## Sus scrofa CLDN1 (Claudin)

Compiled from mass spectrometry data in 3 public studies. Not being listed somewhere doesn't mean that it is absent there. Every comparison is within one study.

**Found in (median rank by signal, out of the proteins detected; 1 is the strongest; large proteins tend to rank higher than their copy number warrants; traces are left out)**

breast [#230 of 2200 (1 study)]
pancreatic ductal organoids [#2100 of 8300 (1 study)]
anterior pituitary cells [#3500 of 6400 (1 study)]

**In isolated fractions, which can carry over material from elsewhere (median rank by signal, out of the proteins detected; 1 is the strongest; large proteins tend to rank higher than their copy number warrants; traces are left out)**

breast, decellularized extracellular matrix [#28 of 1300 (1 study)]